Title: Proteasome subunit alpha type (psma5), Xenopus tropicalis

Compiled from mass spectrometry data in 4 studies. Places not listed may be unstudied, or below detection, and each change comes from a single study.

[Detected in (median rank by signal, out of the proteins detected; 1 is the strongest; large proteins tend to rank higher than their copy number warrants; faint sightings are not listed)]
• stratum corneum — #96 of 290 (1 study)
• toe tip with claw — #340 of 2100 (1 study)
• toe tip — #490 of 2300 (1 study)
• embryo — #510 of 1900 (1 study)
• back skin — #820 of 2100 (1 study)

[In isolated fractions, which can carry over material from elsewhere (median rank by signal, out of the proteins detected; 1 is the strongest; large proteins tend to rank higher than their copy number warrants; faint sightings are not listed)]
• skin, stratum corneum — #250 of 1200 (1 study)

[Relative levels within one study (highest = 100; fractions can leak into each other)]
• toe tip with claw 100, toe tip 51, back skin 21

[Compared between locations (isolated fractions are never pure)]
• Xenopus tropicalis; clawless outer toe tips vs back skin: 2.3x higher (n=3)
• Xenopus tropicalis; clawed inner toe tips vs back skin: 4.4x higher (n=3)